Title: Candida albicans PHB2, Prohibitin [Q5AND0]

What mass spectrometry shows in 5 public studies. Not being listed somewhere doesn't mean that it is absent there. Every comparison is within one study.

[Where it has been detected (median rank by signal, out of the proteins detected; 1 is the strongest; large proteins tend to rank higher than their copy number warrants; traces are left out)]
  bone marrow-derived macrophages (Mus musculus with Candida albicans); no. 1400 of 9300 (1 study)
  cultured cells; no. 1400 of 3600 (3 studies, 1200 to 1800)

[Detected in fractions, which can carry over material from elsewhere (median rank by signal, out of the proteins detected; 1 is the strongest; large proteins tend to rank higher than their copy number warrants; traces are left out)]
  cultured cells, mitochondria; no. 220 of 2000 (1 study)